**At2g18770, Signal recognition particle receptor subunit beta, Arabidopsis thaliana [AT2G18770]**

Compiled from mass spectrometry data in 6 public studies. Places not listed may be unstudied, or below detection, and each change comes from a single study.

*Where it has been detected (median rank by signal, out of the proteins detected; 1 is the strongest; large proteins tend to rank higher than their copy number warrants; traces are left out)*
- whole plant | #2900 of 4600 (3 studies, 2900 to 4000)
- seedling | #3000 of 5000 (1 study)

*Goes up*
- pNHP1 line vs wild type [leaves of 28-day-old Arabidopsis thaliana plants]: 1.9x (n=3)
- pNHP2 line vs wild type [leaves of 28-day-old Arabidopsis thaliana plants]: 1.9x (n=3)

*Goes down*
- 150 mM NaCl for 2 days vs untreated, in Col-0 [seedlings of Arabidopsis thaliana Col-0]: 2.1x (n=3)
- nitrogen starvation vs control with nitrogen [Arabidopsis thaliana Col-0 plants]: 5.5x (n=4)